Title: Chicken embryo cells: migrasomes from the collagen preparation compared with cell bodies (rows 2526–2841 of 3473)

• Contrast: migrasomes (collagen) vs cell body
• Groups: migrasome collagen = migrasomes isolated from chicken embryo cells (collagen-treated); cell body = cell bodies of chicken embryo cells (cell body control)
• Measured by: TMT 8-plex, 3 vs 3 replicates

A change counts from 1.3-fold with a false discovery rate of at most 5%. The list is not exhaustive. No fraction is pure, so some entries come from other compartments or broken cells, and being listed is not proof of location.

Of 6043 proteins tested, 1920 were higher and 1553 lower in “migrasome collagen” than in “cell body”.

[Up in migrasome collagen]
• CAMLG – Calcium signal-modulating cyclophilin ligand [F6SKT5] [1.9x, 3/3 agree]
• RAB30 – Uncharacterized protein [F1NWF1] [1.9x, 3/3 agree]
• CTSZ – Cathepsin X [E1C4M3] [1.9x, 3/3 agree]
• NPDC1 – POU-specific domain-containing protein [A0A3Q2U7M3] [1.9x, 3/3 agree]
• NNT – Proton-translocating NAD(P)(+) transhydrogenase [E1C6A1] [1.9x, 3/3 agree]
• CDC42EP1 – CRIB domain-containing protein [A0A1D5P669] [1.9x, 3/3 agree]
• ST3GAL3 – Uncharacterized protein [A0A1D5PQ75] [1.9x, 3/3 agree]
• FUCA1 – Alpha-L-fucosidase [F1P4X3] [1.9x, 3/3 agree]
• SFXN3 – Sidoreflexin [F1NV15] [1.9x, 3/3 agree]
• CNP – 2',3'-cyclic-nucleotide 3'-phosphodiesterase [A0A1D5PLA1] [1.9x, 3/3 agree]
• GHDC – Uncharacterized protein [F1NUY4] [1.9x, 3/3 agree]
• FBXL20 – F-box domain-containing protein [A0A1D5PYG2] [1.9x, 3/3 agree]
• ABCB10 – Uncharacterized protein [F1NDU4] [1.9x, 3/3 agree]
• CYB5B – Cytochrome b5 heme-binding domain-containing protein [F1NSI3] [1.9x, 3/3 agree]
• B3GNT2 – Hexosyltransferase [Q5ZK57] [1.9x, 3/3 agree]
• IDS – Sulfatase domain-containing protein [F1NFI0] [1.9x, 3/3 agree]
• GDPD5 – Glycerophosphodiester phosphodiesterase domain-containing protein 5 [A0A1D5P988] [1.9x, 3/3 agree]
• VMP1 – Uncharacterized protein [E1BWQ3] [1.9x, 3/3 agree]
• SIL1 – Fes1 domain-containing protein [F1NWG7] [1.9x, 3/3 agree]
• LRRC8A – Pannexin_like domain-containing protein [E1BQK4] [1.9x, 3/3 agree]
• TRPC6 – Uncharacterized protein [A0A3Q3A7I9] [1.9x, 3/3 agree]
• LRP2 – Uncharacterized protein [F1NJS9] [1.9x, 3/3 agree]
• HYCC1 – Hyccin [Q5ZM13] [1.9x, 3/3 agree]
• LAMTOR5 – Late endosomal/lysosomal adaptor and MAPK and MTOR activator 5 [F1NRX4] [1.9x, 3/3 agree]
• NAPG – Uncharacterized protein [E1BWS2] [1.9x, 3/3 agree]
• LRRC4C – Ig-like domain-containing protein [F1NTY3] [1.9x, 3/3 agree]
• cRhoA – GTP-binding protein [O93467] [1.9x, 3/3 agree]
• MBTPS1 – Peptidase_S8 domain-containing protein [E1C6Y2] [1.9x, 3/3 agree]
• TMEM106B – Uncharacterized protein [A0A1D5PUI5] [1.9x, 3/3 agree]
• TMEM192 – Transmembrane protein 192 [A0A3Q2UAD1] [1.9x, 3/3 agree]
• A0A3Q2U118 – PLD phosphodiesterase domain-containing protein [1.9x, 3/3 agree]
• RPS6 – 40S ribosomal protein S6 [F7BYQ2] [1.9x, 3/3 agree]
• OGN – Mimecan [Q9W6H0] [1.9x, 3/3 agree]
• AMBP – Alpha-1-microglobulin [A0A1D5PU00] [1.9x, 3/3 agree]
• GNAZ – Uncharacterized protein [F1NZY0] [1.9x, 3/3 agree]
• WNT5A – Protein Wnt [Q9YGX6] [1.9x, 3/3 agree]
• CLEC3B – Tetranectin [Q9DDD4] [1.9x, 3/3 agree]
• CAPN5 – Uncharacterized protein [A0A1D5PFI2] [1.9x, 3/3 agree]
• CCDC167 – Coiled-coil domain-containing protein 167 [F1NAT1] [1.9x, 3/3 agree]
• SEPTIN11 – Septin-type G domain-containing protein [F1P0X3] [1.9x, 3/3 agree]
• NPL – N-acetylneuraminate lyase [F1NK56] [1.9x, 3/3 agree]
• NOTCH2 – Uncharacterized protein [F1P236] [1.9x, 3/3 agree]
• CYP2J21 – Uncharacterized protein [A0A1D5PZZ1] [1.9x, 3/3 agree]
• DEPDC6 – DEP domain containing MTOR-interacting protein [A0A1D5PL02] [1.9x, 3/3 agree]
• A0A3Q2TXU7 – Uncharacterized protein [1.9x, 3/3 agree]
• A0A3Q2UES1 – FERM_M domain-containing protein [1.9x, 3/3 agree]
• LRRC57 – Uncharacterized protein [A0A1L1RZ25] [1.9x, 3/3 agree]
• FLT1 – Vascular endothelial growth factor receptor 1 [Q8QHL3] [1.9x, 3/3 agree]
• SLC39A6 – Uncharacterized protein [A0A3Q2U1P1] [1.9x, 3/3 agree]
• PKD2 – Uncharacterized protein [A0A1D5P756] [1.9x, 3/3 agree]
• ELMO2 – ELMO domain-containing protein [E1C122] [1.9x, 3/3 agree]
• ADGRA1 – Uncharacterized protein [F1NG90] [1.9x, 3/3 agree]
• WDR48 – WD repeat-containing protein 48 [Q5F3K4] [1.9x, 3/3 agree]
• P3H2 – Prolyl 3-hydroxylase 2 [Q6JHU7] [1.9x, 3/3 agree]
• CPXM1 – F5/8 type C domain-containing protein [A0A1D5P0K4] [1.9x, 3/3 agree]
• SEMA3C – Semaphorin-3C [A0A1D5PZ68] [1.9x, 3/3 agree]
• LONP2 – Lon protease homolog 2, peroxisomal [F1NYI8] [1.9x, 3/3 agree]
• Prom1 – Prominin-1.s17 splice variant [F1CLE8] [1.9x, 3/3 agree]
• LOC100857331 – Uncharacterized protein [A0A1L1RKJ1] [1.9x, 3/3 agree]
• ITM2A – Integral membrane protein 2 [F1P4X6] [1.9x, 3/3 agree]
• MTCH1 – Uncharacterized protein [F1NS71] [1.9x, 3/3 agree]
• GRK4 – G protein-coupled receptor kinase [Q5ZKL2] [1.9x, 3/3 agree]
• PNKD – Lactamase_B domain-containing protein [H9L201] [1.9x, 3/3 agree]
• RHOGL – Rho-related GTP-binding protein RhoG [Q5ZMG8] [1.9x, 3/3 agree]
• PBLD – Uncharacterized protein [E1C460] [1.9x, 3/3 agree]
• OLFML2A – Olfactomedin-like domain-containing protein [F1P0X8] [1.9x, 3/3 agree]
• PAM – Uncharacterized protein [F1NQN1] [1.9x, 3/3 agree]
• EXT2 – Uncharacterized protein [A0A1D5PRT5] [1.9x, 3/3 agree]
• DTNA – ZZ-type domain-containing protein [A0A1D5P234] [1.9x, 3/3 agree]
• HSPB1 – Heat shock 27 kDa protein [F1P593] [1.8x, 3/3 agree]
• ATP5B – ATP synthase subunit beta [A0A1L1RY04] [1.8x, 3/3 agree]
• CTNNA2 – Catenin alpha-2 [F1P510] [1.8x, 3/3 agree]
• TMPPE – Transmembrane protein with metallophosphoesterase domain [A0A3Q3AK07] [1.8x, 3/3 agree]
• CASD1 – Cas1_AcylT domain-containing protein [F1NZ82] [1.8x, 3/3 agree]
• H4-I – Histone H4 [P62801] [1.8x, 3/3 agree]
• FNDC3A – Fibronectin type-III domain-containing protein 3a [A0A3Q2U5A7] [1.8x, 3/3 agree]
• SLC25A21 – Uncharacterized protein [A0A1L1RWY2] [1.8x, 3/3 agree]
• BBOX1 – Gamma-butyrobetaine hydroxylase [E1BXI0] [1.8x, 3/3 agree]
• ETFDH – Electron transfer flavoprotein-ubiquinone oxidoreductase [F1NY29] [1.8x, 3/3 agree]
• TM2D3 – TM2 domain-containing protein [F1NX03] [1.8x, 3/3 agree]
• DCBLD2 – Uncharacterized protein [A0A3Q2U3L2] [1.8x, 3/3 agree]
• YIPF6 – Protein YIPF [A0A1D5PFA8] [1.8x, 3/3 agree]
• PHACTR2 – Phosphatase and actin regulator [A0A1D5PSM4] [1.8x, 3/3 agree]
• PEX13 – Peroxin-13 [E1C0C4] [1.8x, 3/3 agree]
• MEA1 – Male-enhanced antigen 1 [A0A1D5PZX0] [1.8x, 3/3 agree]
• A0A3Q2U5J9 – Capsid protein p27, alternate cleaved 1 [1.8x, 3/3 agree]
• NAGLU – Uncharacterized protein [A0A1D5NU78] [1.8x, 3/3 agree]
• CSNK1G2 – Non-specific serine/threonine protein kinase [F1P4M2] [1.8x, 3/3 agree]
• P02612 – Myosin regulatory light chain 2, smooth muscle major isoform [1.8x, 3/3 agree]
• AGBL4 – BEN domain-containing protein [F1NNJ0] [1.8x, 3/3 agree]
• C20orf173 – ST3 beta-galactoside alpha-2,3-sialyltransferase 4 [A0A1D5PWH2] [1.8x, 3/3 agree]
• TUBAL3 – Tubulin alpha chain [F1P5B0] [1.8x, 3/3 agree]
• TTC21B – Uncharacterized protein [E1BX53] [1.8x, 3/3 agree]
• G6PC3 – Glucose-6-phosphatase [A0A3Q2U8J2] [1.8x, 3/3 agree]
• EXOSC1 – Uncharacterized protein [A0A3Q3AL01] [1.8x, 3/3 agree]
• LOC101747844 – Carbohydrate sulfotransferase [F1NY83] [1.8x, 3/3 agree]
• SLC43A3 – Uncharacterized protein [F1NBT7] [1.8x, 3/3 agree]
• ATP1A1 – Sodium/potassium-transporting ATPase subunit alpha [A0A1D5PU80] [1.8x, 3/3 agree]
• P37NB – p37NB protein [Q9DEQ5] [1.8x, 3/3 agree]
• F1NJ24 – P-type Cu(+) transporter [1.8x, 3/3 agree]
• SEC61A2 – Plug_translocon domain-containing protein [A0A1D5NXC6] [1.8x, 3/3 agree]
• CHST3 – Sulfotransferase [E1C8R3] [1.8x, 3/3 agree]
• AGR2 – Uncharacterized protein [E1C937] [1.8x, 3/3 agree]
• PIGG – Uncharacterized protein [A0A1D5PUX7] [1.8x, 3/3 agree]
• GNAL – Uncharacterized protein [E1BS74] [1.8x, 3/3 agree]
• MPPE1 – Metallophosphoesterase 1 [Q5ZK82] [1.8x, 3/3 agree]
• ATP5D – ATP synthase F1 subunit delta [A0A1D5NW93] [1.8x, 3/3 agree]
• EPHA7 – Ephrin type-A receptor 7 [O42422] [1.8x, 3/3 agree]
• KALRN – Non-specific serine/threonine protein kinase [A0A3Q2UP12] [1.8x, 3/3 agree]
• F1NIU4 – LIM zinc-binding domain-containing protein [1.8x, 3/3 agree]
• ATF6B – BZIP domain-containing protein [A0A1D5NU01] [1.8x, 3/3 agree]
• PCDHGA2 – Uncharacterized protein [R4GLV8] [1.8x, 3/3 agree]
• ogchi – Alpha-1-acid glycoprotein [Q8JIG5] [1.8x, 3/3 agree]
• TMEM177 – Transmembrane protein 177 [E1BWW7] [1.8x, 3/3 agree]
• UGCG – UDP-glucose ceramide glucosyltransferase [E1C7A5] [1.8x, 3/3 agree]
• TBC1D10A – Rab-GAP TBC domain-containing protein [F1NSI7] [1.8x, 3/3 agree]
• LOC416959 – Ovotransferrin [E1BVL8] [1.8x, 3/3 agree]
• PLXNB3 – Sema domain-containing protein [E1BWU6] [1.8x, 3/3 agree]
• SGMS1 – Phosphatidylcholine:ceramide cholinephosphotransferase 1 [Q7T3T4] [1.8x, 3/3 agree]
• ITGA6 – Integrin alpha-6 [P26007] [1.8x, 3/3 agree]
• VSTM2L – Ig-like domain-containing protein [F1NX98] [1.8x, 3/3 agree]
• HBE – Hemoglobin subunit epsilon [P02128] [1.8x, 3/3 agree]
• PXMP4 – Peroxisomal membrane protein 4 [E1C5N7] [1.8x, 3/3 agree]
• MRAS – Muscle RAS onco homolog [Q6JHX4] [1.8x, 3/3 agree]
• EFR3A – Uncharacterized protein [A0A1D5PUB8] [1.8x, 3/3 agree]
• MATN2 – Uncharacterized protein [A0A1L1S0S2] [1.8x, 3/3 agree]
• SGCG – Gamma-sarcoglycan [A0A1L1RUS1] [1.8x, 3/3 agree]
• MYO1F – Uncharacterized protein [F1NNT7] [1.8x, 3/3 agree]
• SLC4A4 – Anion exchange protein [A0A1D5NX03] [1.8x, 3/3 agree]
• MCU – Calcium uniporter protein [E1BWX3] [1.8x, 3/3 agree]
• SNAP23 – Synaptosomal-associated protein [E1BRL4] [1.8x, 3/3 agree]
• UTRN – Utrophin [A0A1D5P9A8] [1.8x, 3/3 agree]
• TRAM1L1 – TLC domain-containing protein [A0A1D5PGF6] [1.8x, 3/3 agree]
• SEMA3G – Uncharacterized protein [F1NQ93] [1.8x, 3/3 agree]
• CTSC – Cathepsin C [F1NWG2] [1.8x, 3/3 agree]
• HSD17B4 – 17-beta-hydroxysteroid dehydrogenase type IV [O42484] [1.8x, 3/3 agree]
• MTX2 – Uncharacterized protein [E1BVN1] [1.8x, 3/3 agree]
• TIMM10B – zf-Tim10_DDP domain-containing protein [A0A1D5PN84] [1.8x, 3/3 agree]
• ARSG – Sulfatase domain-containing protein [A0A3Q2U7K0] [1.8x, 3/3 agree]
• AGT – Angiotensin 1-10 [F1NDH2] [1.8x, 3/3 agree]
• BET1 – t-SNARE coiled-coil homology domain-containing protein [E1BRC4] [1.8x, 3/3 agree]
• COL3A1 – Collagen alpha-1(III) chain [A0A1D5PE57] [1.8x, 3/3 agree]
• TNFRSF14 – Death domain-containing protein [A0A1L1RV86] [1.8x, 3/3 agree]
• COL5A1 – Fibrillar collagen NC1 domain-containing protein [A0A1D5PE74] [1.8x, 3/3 agree]
• KANK3 – ANK_REP_REGION domain-containing protein [A0A1L1RZK3] [1.8x, 3/3 agree]
• PATL1 – PAT1 domain-containing protein [A0A1D5PJZ8] [1.8x, 3/3 agree]
• AUP1 – CUE domain-containing protein [A0A1D5PL07] [1.8x, 3/3 agree]
• NOS1AP – PID domain-containing protein [A0A1D5NZN9] [1.8x, 3/3 agree]
• ADGRL3 – Uncharacterized protein [A0A1D5P667] [1.8x, 3/3 agree]
• PKP4 – Uncharacterized protein [A0A3Q2U9L2] [1.8x, 3/3 agree]
• CHIC2 – Erf4 domain-containing protein [F1NW07] [1.8x, 3/3 agree]
• ABCB8 – Uncharacterized protein [A0A1D5P356] [1.7x, 3/3 agree]
• ANKRD50 – ANK_REP_REGION domain-containing protein [F1NLN5] [1.7x, 3/3 agree]
• DNAJC5 – J domain-containing protein [A0A1D5P9L6] [1.7x, 3/3 agree]
• B4GALT4 – Uncharacterized protein [A0A1L1RP29] [1.7x, 3/3 agree]
• PLTP – Uncharacterized protein [A0A3Q2UBA5] [1.7x, 3/3 agree]
• UQCRFS1 – Cytochrome b-c1 complex subunit Rieske, mitochondrial [Q5ZLR5] [1.7x, 3/3 agree]
• RPL10A – Ribosomal protein [F6SU35] [1.7x, 3/3 agree]

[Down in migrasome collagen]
• LRBA – Uncharacterized protein [A0A1D5PIU8] [1.4x, 3/3 agree]
• A0A3Q2U1I7 – CKK domain-containing protein [1.4x, 3/3 agree]
• EXOSC7 – Uncharacterized protein [A0A1D5P0B9] [1.4x, 3/3 agree]
• GOLGA1 – GRIP domain-containing protein [E1BQX8] [1.4x, 3/3 agree]
• DIAPH2 – Uncharacterized protein [A0A1D5PQG9] [1.4x, 3/3 agree]
• GPALPP1 – GPALPP motifs-containing protein 1 [A0A1D5PNN0] [1.4x, 3/3 agree]
• G3BP2 – Uncharacterized protein [E1C769] [1.4x, 3/3 agree]
• CISD3 – Uncharacterized protein [A0A3Q2UL56] [1.4x, 3/3 agree]
• TOP1 – DNA topoisomerase I [R4GM79] [1.4x, 3/3 agree]
• FHIT – Bis(5'-adenosyl)-triphosphatase [F1NA30] [1.4x, 3/3 agree]
• R4GFF1 – Uncharacterized protein [1.4x, 3/3 agree]
• FKBP3 – Peptidylprolyl isomerase [A0A1D5P3I6] [1.4x, 3/3 agree]
• A0A3Q2UQ22 – DNA-directed RNA polymerase subunit [1.4x, 3/3 agree]
• AARSD1 – AA_TRNA_LIGASE_II_ALA domain-containing protein [F1NC49] [1.4x, 3/3 agree]
• B9D2 – RNase_PH domain-containing protein [A0A3Q2UEW0] [1.4x, 3/3 agree]
• BHLHE40 – Uncharacterized protein [A0A1D5PVD7] [1.4x, 3/3 agree]
• LRRFIP2 – Uncharacterized protein [A0A1D5P8M8] [1.4x, 3/3 agree]
• CALCOCO2 – SKICH domain-containing protein [E1BRX6] [1.4x, 3/3 agree]
• GPX4 – Glutathione peroxidase [F1NYU4] [1.4x, 3/3 agree]
• KDM3B – JmjC domain-containing protein [A0A1D5NW35] [1.4x, 3/3 agree]
• GALK2 – Uncharacterized protein [A0A1D5PGB1] [1.4x, 3/3 agree]
• VPS25 – ESCRT-II complex subunit VPS25 [A0A1D5NW43] [1.4x, 3/3 agree]
• EEF1D – Eukaryotic translation elongation factor 1 delta [A0A1D5PPL7] [1.4x, 3/3 agree]
• BCL2L1 – Bcl-2-like protein 1 [Q07816] [1.4x, 3/3 agree]
• ARHGAP21 – Uncharacterized protein [F1NS04] [1.4x, 3/3 agree]
• STAG1 – SCD domain-containing protein [A0A1D5NY78] [1.4x, 3/3 agree]
• LARP1B – HTH La-type RNA-binding domain-containing protein [F1NBQ1] [1.4x, 3/3 agree]
• SRI – Uncharacterized protein [A0A1D5PGW7] [1.4x, 3/3 agree]
• UBR2 – E3 ubiquitin-protein ligase [A0A3Q2U6F4] [1.4x, 3/3 agree]
• HMGCL – Hydroxymethylglutaryl-CoA lyase, mitochondrial [P35915] [1.4x, 3/3 agree]
• UFD1L – Ubiquitin fusion-degradation 1-like protein [Q98UC3] [1.4x, 3/3 agree]
• STARD13 – Uncharacterized protein [E1BT27] [1.4x, 3/3 agree]
• CWC25 – Cir_N domain-containing protein [E1BYR4] [1.4x, 3/3 agree]
• MAP2K4 – Protein kinase domain-containing protein [A0A1D5P2I9] [1.4x, 3/3 agree]
• KCMF1 – E3 ubiquitin-protein ligase KCMF1 [F1NKH2] [1.4x, 3/3 agree]
• MCM6 – DNA helicase [Q5ZKR8] [1.4x, 3/3 agree]
• CHAF1A – Chromatin assembly factor 1 subunit A [Q5R1T0] [1.4x, 3/3 agree]
• GOLGB1 – Uncharacterized protein [A0A3Q2UID9] [1.4x, 3/3 agree]
• QRICH1 – DUF3504 domain-containing protein [E1BTP9] [1.4x, 3/3 agree]
• VPS51 – Vacuolar protein sorting-associated protein 51 homolog [Q5ZJ25] [1.4x, 3/3 agree]
• DOCK7 – Uncharacterized protein [A0A3Q2U5Y3] [1.4x, 3/3 agree]
• UFM1 – Ubiquitin-fold modifier 1 [Q5ZMK7] [1.4x, 3/3 agree]
• UBE4A – U-box domain-containing protein [A0A1D5P6L7] [1.4x, 3/3 agree]
• MRI1 – Methylthioribose-1-phosphate isomerase [A0A1D5PN97] [1.4x, 3/3 agree]
• DDT – D-dopachrome decarboxylase [Q5ZMG0] [1.4x, 3/3 agree]
• PDCD5 – Uncharacterized protein [E1BXI3] [1.4x, 3/3 agree]
• ACY1 – N-acyl-L-amino-acid amidohydrolase [A0A1D5PAU7] [1.4x, 3/3 agree]
• PAK2 – Non-specific serine/threonine protein kinase [E1BS97] [1.4x, 3/3 agree]
• DTYMK – dTMP kinase [A0A1D5PKC2] [1.4x, 3/3 agree]
• TP53RK – Non-specific serine/threonine protein kinase [F1NQ96] [1.4x, 3/3 agree]
• PITPNA – Uncharacterized protein [A0A1D5PGJ1] [1.4x, 3/3 agree]
• ATG4B – Cysteine protease ATG4B [Q6PZ02] [1.4x, 3/3 agree]
• PAWR – Uncharacterized protein [F1NA74] [1.4x, 3/3 agree]
• PPA1 – Inorganic diphosphatase [F1NT28] [1.4x, 3/3 agree]
• PRDX6 – Peroxiredoxin-6 [F1NBV0] [1.4x, 3/3 agree]
• BRIX1 – Brix domain-containing protein 2 [F1NSS7] [1.4x, 3/3 agree]
• CGNL1 – Uncharacterized protein [E1BYS5] [1.4x, 3/3 agree]
• NAE1 – NEDD8-activating enzyme E1 regulatory subunit [A0A1D5PCI5] [1.4x, 3/3 agree]
• STK38L – Uncharacterized protein [A0A1D5PD57] [1.4x, 3/3 agree]
• RTFDC1 – Replication termination factor 2 [F1NU37] [1.4x, 3/3 agree]
• GATD3A – Uncharacterized protein [F1NT93] [1.4x, 3/3 agree]
• PPP2R2D – Serine/threonine-protein phosphatase 2A 55 kDa regulatory subunit B [A0A1D5P3G1] [1.4x, 3/3 agree]
• ADI1 – Acireductone dioxygenase [Q5ZL43] [1.4x, 3/3 agree]
• OMA1 – Peptidase_M48 domain-containing protein [E1C7A6] [1.4x, 3/3 agree]
• UBLCP1 – Ubiquitin-like domain-containing CTD phosphatase 1 [Q5ZJJ8] [1.4x, 3/3 agree]
• XPO1 – Importin N-terminal domain-containing protein [A0A1D5P8H7] [1.4x, 3/3 agree]
• SPATS2L – Uncharacterized protein [A0A3S5ZPL8] [1.4x, 3/3 agree]
• RPL22L1 – Uncharacterized protein [E1C653] [1.4x, 3/3 agree]
• INPP5F – Uncharacterized protein [F1NY27] [1.4x, 3/3 agree]
• MCM2 – DNA replication licensing factor MCM2 [F1NB20] [1.4x, 3/3 agree]
• TPD52L2 – Uncharacterized protein [A0A1L1S003] [1.4x, 3/3 agree]
• LUZP1 – Uncharacterized protein [R4GHN9] [1.4x, 3/3 agree]
• PTGES3 – Prostaglandin E synthase 3 [Q90955] [1.4x, 3/3 agree]
• SCLY – Aminotran_5 domain-containing protein [E1BZJ9] [1.4x, 3/3 agree]
• SCRN2 – Secernin 2 [A0A1D5PBU7] [1.4x, 3/3 agree]
• PCNA – Proliferating cell nuclear antigen [Q9DEA3] [1.4x, 3/3 agree]
• STIP1 – Uncharacterized protein [A0A3Q2TXL9] [1.4x, 3/3 agree]
• STEAP2 – Uncharacterized protein [E1BTX2] [1.4x, 3/3 agree]
• EPS8 – SH3 domain-containing protein [A0A3Q2U0U0] [1.4x, 3/3 agree]
• LOC107051192 – RanBP2-type domain-containing protein [A0A1L1RLR7] [1.4x, 3/3 agree]
• SH3BP2 – Uncharacterized protein [F1ND54] [1.4x, 3/3 agree]
• DERA – 2-deoxy-D-ribose 5-phosphate aldolase [F1NT21] [1.4x, 3/3 agree]
• CDC37L1 – CDC37_M domain-containing protein [F1NH83] [1.4x, 3/3 agree]
• LARP7 – La ribonucleoprotein domain family member 7 [A0A3Q2UB58] [1.4x, 3/3 agree]
• FAM210A – Protein FAM210A [Q5ZML6] [1.4x, 3/3 agree]
• MARK3 – Non-specific serine/threonine protein kinase [E1BRA3] [1.4x, 3/3 agree]
• RNGTT – mRNA-capping enzyme [A0A3Q2UC80] [1.4x, 3/3 agree]
• PISD – Phosphatidylserine decarboxylase proenzyme, mitochondrial [F1NIN3] [1.4x, 3/3 agree]
• BMS1 – Bms1-type G domain-containing protein [F1NH69] [1.4x, 3/3 agree]
• TBC1D23 – TBC1 domain family member 23 [F1NP38] [1.4x, 3/3 agree]
• VPS26B – Uncharacterized protein [F1NPH4] [1.4x, 3/3 agree]
• GRIPAP1 – Uncharacterized protein [A0A3Q3ALF5] [1.4x, 3/3 agree]
• ANKLE2 – LEM domain-containing protein [F1NY55] [1.4x, 3/3 agree]
• CSTA – Cystatin domain-containing protein [F1NHG8] [1.4x, 3/3 agree]
• PSMB5 – Proteasome subunit beta type-5 [P34065] [1.4x, 3/3 agree]
• HMBS – Hydroxymethylbilane synthase [A0A1L1RTK6] [1.4x, 3/3 agree]
• PPIA – Peptidyl-prolyl cis-trans isomerase [D0EKR3] [1.4x, 3/3 agree]
• IFT140 – WD_REPEATS_REGION domain-containing protein [F1P2U6] [1.4x, 3/3 agree]
• ALDH18A1 – Delta-1-pyrroline-5-carboxylate synthase [A0A1D5PL38] [1.4x, 3/3 agree]
• GTF3C5 – Uncharacterized protein [F1NUA4] [1.4x, 3/3 agree]
• NOC2L – Nucleolar complex protein 2 homolog [F1NV71] [1.4x, 3/3 agree]
• ITPA – Inosine triphosphate pyrophosphatase [F1NLH9] [1.4x, 3/3 agree]
• LOC112530170 – SEC63 domain-containing protein [A0A3Q2U4K3] [1.4x, 3/3 agree]
• USP4 – Ubiquitin carboxyl-terminal hydrolase [F1NE88] [1.4x, 3/3 agree]
• LSM12 – Protein LSM12 [Q5ZML5] [1.4x, 3/3 agree]
• GLS2 – Glutaminase [A0A1D5PNV1] [1.4x, 3/3 agree]
• SMTN – Calponin-homology (CH) domain-containing protein [F1P1P6] [1.4x, 3/3 agree]
• SARS – Seryl-tRNA synthetase [R4GJ59] [1.4x, 3/3 agree]
• PUS7 – TRUD domain-containing protein [F1NCJ9] [1.4x, 3/3 agree]
• HS1BP3 – PX domain-containing protein [E1BWB7] [1.4x, 3/3 agree]
• DNAJA4 – Uncharacterized protein [A0A1D5NYA8] [1.4x, 3/3 agree]
• SCAMP1 – Secretory carrier-associated membrane protein [E1BVC8] [1.4x, 3/3 agree]
• EEA1 – FYVE-type domain-containing protein [A0A3Q3AUG2] [1.4x, 3/3 agree]
• CDK5 – Protein kinase domain-containing protein [A0A3Q2UBD9] [1.4x, 3/3 agree]
• BACH1 – Uncharacterized protein [E1BS39] [1.4x, 3/3 agree]
• GRSF1 – Uncharacterized protein [A0A1D5PKH3] [1.4x, 3/3 agree]
• POLR2I – DNA-directed RNA polymerase subunit [A0A1D5PEI0] [1.4x, 3/3 agree]
• PIN1 – Peptidyl-prolyl cis-trans isomerase [A0A1D5PZU7] [1.4x, 3/3 agree]
• COPS3 – COP9 signalosome complex subunit 3 [Q5ZJF1] [1.4x, 3/3 agree]
• ZFAND6 – Uncharacterized protein [E1BYN2] [1.4x, 3/3 agree]
• C8H1orf52 – Uncharacterized protein [F1NJ13] [1.4x, 3/3 agree]
• GLO1 – Lactoylglutathione lyase [A0A1L1RZK1] [1.4x, 3/3 agree]
• GMPS – Glutamine amidotransferase [F1NAQ8] [1.4x, 3/3 agree]
• MOB4 – MOB-like protein phocein [F1NCP5] [1.4x, 3/3 agree]
• PSMD9 – PDZ domain-containing protein [F1NVH4] [1.4x, 3/3 agree]
• EI24 – Uncharacterized protein [A0A1D5PTF3] [1.4x, 3/3 agree]
• APBA3 – Uncharacterized protein [F1N9C3] [1.4x, 3/3 agree]
• CTCF – Transcriptional repressor CTCF [Q08705] [1.4x, 3/3 agree]
• GATB – Glutamyl-tRNA(Gln) amidotransferase subunit B, mitochondrial [F1N9W3] [1.4x, 3/3 agree]
• TSSC1 – WD_REPEATS_REGION domain-containing protein [A0A3Q3B2I1] [1.4x, 3/3 agree]
• RBMS2 – Uncharacterized protein [A0A1D5PB68] [1.4x, 3/3 agree]
• RGN – Gluconolactonase [F1NBX1] [1.4x, 3/3 agree]
• WDR44 – WD repeat-containing protein 44 [E1C1F5] [1.4x, 3/3 agree]
• C5H14orf166 – RNA transcription, translation and transport factor protein [A0A1D5P7R1] [1.4x, 3/3 agree]
• AAMP – WD_REPEATS_REGION domain-containing protein [Q5ZLQ3] [1.4x, 3/3 agree]
• ACOT7 – Uncharacterized protein [F1NSJ2] [1.4x, 3/3 agree]
• TUBB3 – Tubulin beta chain [F1NMU4] [1.4x, 3/3 agree]
• UBE2M – UBC core domain-containing protein [A0A1D5PXT0] [1.4x, 3/3 agree]
• PARN – Poly(A)-specific ribonuclease PARN [F1NEI8] [1.4x, 3/3 agree]
• TAF6 – TAF domain-containing protein [A0A3Q2TVU0] [1.4x, 3/3 agree]
• PTRHD1 – Aminoacyl-tRNA hydrolase [F1NGE9] [1.4x, 3/3 agree]
• BORCS8 – Uncharacterized protein [E1C745] [1.4x, 3/3 agree]
• PSMB2 – Proteasome subunit beta [R4GLB3] [1.4x, 3/3 agree]
• NIT1 – CN hydrolase domain-containing protein [A0A1D5P5R1] [1.4x, 3/3 agree]
• RTF1 – Plus3 domain-containing protein [F6QYT5] [1.4x, 3/3 agree]
• EEF1A – Elongation factor 1-alpha 1 [Q90835] [1.4x, 3/3 agree]
• HSPA9 – 75 kDa glucose-regulated protein [F1NZ86] [1.4x, 3/3 agree]
• PPIL1 – Peptidyl-prolyl cis-trans isomerase [A0A1D5PW44] [1.4x, 3/3 agree]
• MCM4 – DNA helicase [E1C2U4] [1.4x, 3/3 agree]
• USE1 – USE1-like protein [F6YX81] [1.4x, 3/3 agree]
• ZFYVE21 – FYVE-type domain-containing protein [A0A1D5P9F4] [1.4x, 3/3 agree]
• CUX1 – Protein CASP [F1NGM7] [1.4x, 3/3 agree]
• GCC2 – GRIP domain-containing protein [F1P4P9] [1.4x, 3/3 agree]
• A0A3Q2UDG3 – eIF-3c_N domain-containing protein [1.4x, 3/3 agree]
• LOC101749138 – Uncharacterized protein [A0A1D5P8J4] [1.4x, 3/3 agree]
• ENOPH1 – Enolase-phosphatase E1 [A0A1L1RQM2] [1.4x, 3/3 agree]
• SUCLG1 – Succinate--CoA ligase [Q5ZL83] [1.4x, 3/3 agree]
• PDLIM1 – Uncharacterized protein [E1C852] [1.4x, 3/3 agree]